== CAR 14:2 ==

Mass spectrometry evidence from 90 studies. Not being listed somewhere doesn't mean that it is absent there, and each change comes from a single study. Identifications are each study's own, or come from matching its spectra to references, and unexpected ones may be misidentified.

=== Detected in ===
  blood plasma (Homo sapiens) [16 studies]
  blood serum (Homo sapiens) [8 studies]
  blood serum (Mus musculus) [8 studies]
  liver (Mus musculus) [6 studies]
  blood plasma (Mus musculus) [6 studies]
  heart (Mus musculus) [4 studies]
  feces (Homo sapiens) [3 studies]
  left ventricle (Homo sapiens) [3 studies]
  blood serum (Rattus norvegicus) [3 studies]
  blood plasma (Rattus norvegicus) [3 studies]
  soleus muscle (Mus musculus) [2 studies]
  liver (Rattus norvegicus) [2 studies]
  bulb (Allium sativum) [1 study]
  blood serum (Bos taurus) [1 study]
  duodenum (Canis lupus familiaris) [1 study]
  ileum (Canis lupus familiaris) [1 study]
  colon (Canis lupus familiaris) [1 study]
  rectum (Canis lupus familiaris) [1 study]
  fruit (Fragaria x ananassa) [1 study]
  glioma neurospheres (Homo sapiens) [1 study]
  blood (Homo sapiens) [1 study]
  GSC 8-11 cells (Homo sapiens) [1 study]
  skeletal muscle (Homo sapiens) [1 study]
  muscle (Homo sapiens) [1 study]
  K562 cells (Homo sapiens) [1 study]
  jejunum lumen (Homo sapiens) [1 study]
  liver (Homo sapiens) [1 study]
  induced pluripotent stem cells (Homo sapiens) [1 study]
  pluripotent stem cells (Homo sapiens) [1 study]
  definitive endoderm (Homo sapiens) [1 study]
  anterior foregut endoderm (Homo sapiens) [1 study]
  lung progenitor cells (Homo sapiens) [1 study]
  intestinal lumen (Homo sapiens) [1 study]
  thyroid (Homo sapiens) [1 study]
  vitreous humor (Homo sapiens) [1 study]
  urine (Homo sapiens) [1 study]
  leaf (Lactuca sativa) [1 study]
  liver (Macaca fascicularis) [1 study]
  hepatic portal vein serum (Macaca fascicularis) [1 study]
  fruit (Malus domestica) [1 study]
  brain (Mus musculus) [1 study]
  CD8 T cells (Mus musculus) [1 study]
  quadriceps muscle (Mus musculus) [1 study]
  bone marrow (Mus musculus) [1 study]
  cecal contents (Mus musculus) [1 study]
  hypothalamus (Mus musculus) [1 study]
  nucleus accumbens (Mus musculus) [1 study]
  epididymal adipose tissue (Mus musculus) [1 study]
  cerebral cortex (Mus musculus) [1 study]
  skeletal muscle (Mus musculus) [1 study]
  small intestine contents (Mus musculus) [1 study]
  lung airways (Mus musculus) [1 study]
  retina (Mus musculus) [1 study]
  kidney (Mus musculus) [1 study]
  lung (Mus musculus) [1 study]
  blood serum (Mus musculus with Toxoplasma gondii) [1 study]
  liver tumor (Mus musculus) [1 study]
  feces (Mus musculus) [1 study]
  extensor digitorum longus muscle (Mus musculus) [1 study]
  leaf (Ocimum basilicum) [1 study]
  blood serum (Oncorhynchus mykiss) [1 study]
  intestine (Rattus norvegicus) [1 study]
  hippocampus (Rattus norvegicus) [1 study]
  cortex (Rattus norvegicus) [1 study]
  hypothalamus (Rattus norvegicus) [1 study]
  gastrocnemius muscle (Rattus norvegicus) [1 study]
  skeletal muscle (vastus lateralis) (Rattus norvegicus) [1 study]
  heart (Rattus norvegicus) [1 study]
  kidney (Rattus norvegicus) [1 study]
  adrenal gland (Rattus norvegicus) [1 study]
  colon (Rattus norvegicus) [1 study]
  spleen (Rattus norvegicus) [1 study]
  ovary (Rattus norvegicus) [1 study]
  lung (Rattus norvegicus) [1 study]
  small intestine (Rattus norvegicus) [1 study]
  brown adipose tissue (Rattus norvegicus) [1 study]
  white adipose tissue (Rattus norvegicus) [1 study]
  vena cava (Rattus norvegicus) [1 study]
  fruit (Solanum lycopersicum) [1 study]
  feces (microbial community with Homo sapiens) [1 study]

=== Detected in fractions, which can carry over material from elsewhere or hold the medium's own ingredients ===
  endometrial mesenchymal stem cells, culture medium (Homo sapiens) [1 study]
  HT-29 cells, culture medium (Homo sapiens) [1 study]
  Caco-2 cells, culture medium (Homo sapiens) [1 study]
  skeletal muscle, mitochondria (Homo sapiens) [1 study]
  culture medium (Homo sapiens) [1 study]
  heart interstitial fluid, interstitial fluid (Mus musculus) [1 study]
  kidney interstitial fluid, interstitial fluid (Mus musculus) [1 study]
  liver interstitial fluid, interstitial fluid (Mus musculus) [1 study]
  lung interstitial fluid, interstitial fluid (Mus musculus) [1 study]
  culture medium (Mus musculus) [1 study]

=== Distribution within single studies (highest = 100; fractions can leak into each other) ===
  Mus musculus: heart 100, kidney 12, lung 8, liver 4
  Mus musculus: heart interstitial fluid interstitial fluid 100, kidney interstitial fluid interstitial fluid 22, liver interstitial fluid interstitial fluid 19, lung interstitial fluid interstitial fluid 8

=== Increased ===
  4°C vs room temperature exposure for 6 h, fasted, in plasma of adult male C57BL/6 mice fasted for 6 h: 3.7x (n=20)
  streptozotocin-induced diabetes (16 weeks) vs non-diabetic vehicle, in blood plasma of adult male FVB/NJ mice: 2.1x (n=6)
  everolimus week 4 vs baseline, in serum of patients with advanced renal cell carcinoma: 1.6x (n=58)
  immediately after race walking vs before exercise, in serum of male student race walkers: 2.5x (n=19)
  immediately after race walk vs before race walk, in serum of male student race-walking athletes: 2.5x (n=19)
  high-fat diet vs normal diet, in bone marrow of adult male C57BL/6J mice: 2.1x (n=3)
  high-fat diet (placebo water) vs chow diet, in cecal contents of C57BL/6J mice: 110x (n=3)
  metronidazole vs placebo, both on high-fat diet, in cecal contents of 129S1/SvImJ mice: 94x (n=4)
  vancomycin vs placebo, both on high-fat diet, in cecal contents of 129S1/SvImJ mice: 50x (n=4)
  metronidazole vs placebo, both on high-fat diet, in cecal contents of C57BL/6J mice: 5.6x (n=4)
  vancomycin vs placebo, both on high-fat diet, in cecal contents of C57BL/6J mice: 5x (n=4)
  age 2 months vs birth, in feces of infants and young children: 3.9x (n=40)
  age 6 months vs birth, in feces of infants and young children: 2.3x (n=40)
  high-fat high-sugar diet vs chow diet control, in hepatic portal vein blood serum of aged male cynomolgus macaques: 5.6x (n=3)
  aged (112 weeks) vs young (8 weeks), in liver of male C57BL/6J mice: 1.6x (n=5)
  GalNAc-siChREBP vs GalNAc-siCtrl, in liver of male obese-prone CD Sprague Dawley rats fed a high-fat/high-sucrose diet: 2x (n=4)
  treated diabetic vs untreated diabetic, in soleus muscle of mice: 2.8x (n=5)

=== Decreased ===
  male vs female, sedentary controls, in blood plasma of adult male F344 rats vs blood plasma of adult female F344 rats: 1.8x (n=5)
  lauric acid-rich diet vs normal chow, both with vehicle, in plasma of female mice with experimental autoimmune encephalomyelitis: 4.4x (n=9)
  high-fat diet (placebo water) vs chow diet, in cecal contents of 129S1/SvImJ mice: 5.1x (n=4)
  age 24 months vs birth, in feces of infants and young children: 11x (n=40)
  high-cellulose purified diet with 8% inulin vs low-fiber purified diet, both with anti-PD-1, in feces of female C57BL/6J mice bearing subcutaneous tumors: 2.3x (n=6)
  VLCAD knockout vs wild type, both on chow diet and fed, in hearts of seven-month-old male mice on a chow diet, fed: 3.8x (n=9)
  VLCAD knockout vs wild type, both on high-fat diet and fasted, in hearts of seven-month-old male mice on a high-fat diet, fasted 24 h: 2.7x (n=10)
  8 weeks of endurance training vs sedentary control, in heart of adult male F344 rats: 1.6x (n=5)
  glycerol trioleate gavage vs water gavage, both after sham surgery, in intestine of rats after sham surgery: 2.3x (n=8)
  high vs low adipose fatty acid release rate, in skeletal muscle biopsies from obese adults: 2.7x (n=8)

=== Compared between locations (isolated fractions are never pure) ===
  kidney vs heart, in Mus musculus: 11x lower (n=8)
  kidney vs heart interstitial fluid, in Mus musculus interstitial fluid: 4.4x lower (n=8)
  liver vs heart, in Mus musculus: 31x lower (n=8)
  liver vs heart interstitial fluid, in Mus musculus interstitial fluid: 8x lower (n=8)
  lung vs heart, in Mus musculus: 12x lower (n=7)
  lung vs heart interstitial fluid, in Mus musculus interstitial fluid: 9.1x lower (n=8)